== G3NPZ4 (Fatty acid binding protein 3, muscle and heart) in Gasterosteus aculeatus ==

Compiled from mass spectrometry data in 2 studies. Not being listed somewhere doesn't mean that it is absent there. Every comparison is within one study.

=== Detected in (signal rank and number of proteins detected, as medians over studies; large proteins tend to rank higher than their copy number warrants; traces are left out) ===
body cavity fluid  #87 of 150 (1 study)
body cavity fluid (Gasterosteus aculeatus with Schistocephalus solidus)  #120 of 180 (1 study)
gill  #330 of 1200 (1 study)